Arabidopsis thaliana At2g03430 Ankyrin repeat family protein

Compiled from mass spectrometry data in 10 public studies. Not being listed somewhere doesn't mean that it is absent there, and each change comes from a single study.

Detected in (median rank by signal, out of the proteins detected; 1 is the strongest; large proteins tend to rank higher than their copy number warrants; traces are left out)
* cultured cells; #720 of 2800 (1 study)
* cell suspension culture; #1700 of 4800 (1 study)
* seed; #4400 of 7800 (1 study)
* whole plant; #5200 of 8500 (2 studies, 4200 to 6200)

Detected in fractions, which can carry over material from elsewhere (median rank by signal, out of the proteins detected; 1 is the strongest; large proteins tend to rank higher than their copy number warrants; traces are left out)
* cultured cells, clathrin-coated vesicles; #610 of 3400 (1 study)
* cell suspension culture, soluble fraction; #800 of 6000 (1 study)

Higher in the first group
* seeds of Arabidopsis thaliana accession Cvi-0; imbibed (48 h) vs after-ripened seeds, monosomal fraction: 2.9x (n=3)
* seeds of Arabidopsis thaliana accession Cvi-0 vs seeds of Arabidopsis thaliana accession Col-0; Cvi-0 vs Col-0, imbibed seeds, monosomal fraction: 2.2x (n=3)
* whole Arabidopsis thaliana plants; var1-1 mutant vs wild type, under cold stress at 12 °C: 3.1x (n=3)
* Arabidopsis thaliana plants; carbon starvation vs control with carbon, in atg8 nine-gene mutant: 1.7x (n=4)

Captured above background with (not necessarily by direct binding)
* affinity purifications from Arabidopsis thaliana seedlings; RPT4a pull-down vs untagged Col-0 control, both without ATP: 59x (n=3)
* affinity purifications from Arabidopsis thaliana seedlings; RPT4b pull-down vs untagged Col-0 control, both without ATP: 71x (n=3)